# Component of oligomeric Golgi complex 2 (COG2), Gallus gallus

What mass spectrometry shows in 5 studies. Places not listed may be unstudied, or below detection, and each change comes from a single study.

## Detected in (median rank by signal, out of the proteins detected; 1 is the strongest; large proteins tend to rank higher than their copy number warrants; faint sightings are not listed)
- midbrain  rank 2800 of 5800 (1 study)
- DT40 cells  rank 2700 of 5100 (2 studies, 2600 to 2700)
- liver  rank 3500 of 5300 (1 study)
- chondrogenic micromass culture  rank 4100 of 5900 (1 study)

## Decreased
- chondrogenic micromass cultures from chicken embryonic limb bud chondroprogenitor cells; day 6 vs day 1 of chondrogenic culture: 3.9× (n=3)